Canis lupus SRPRA – Signal recognition particle receptor subunit alpha

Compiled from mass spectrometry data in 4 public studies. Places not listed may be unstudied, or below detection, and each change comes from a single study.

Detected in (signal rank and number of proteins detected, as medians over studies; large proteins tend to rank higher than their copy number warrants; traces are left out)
endothelial colony-forming cells	no. 1800 of 7200 (1 study)
SI-6 cells (Canis lupus familiaris with Influenza A virus)	no. 820 of 1300 (1 study)
MDCK cells (Canis lupus familiaris with Influenza A virus)	no. 830 of 1300 (1 study)
mammary tumor	no. 1100 of 2000 (1 study)

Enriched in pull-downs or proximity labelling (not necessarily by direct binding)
OSBP-TurboID vs wild-type cells without TurboID — streptavidin pull-downs from canine MDCK cells stably expressing OSBP-TurboID-HA vs streptavidin pull-downs from wild-type canine MDCK cells without TurboID — quantified only in DMSO (n=3)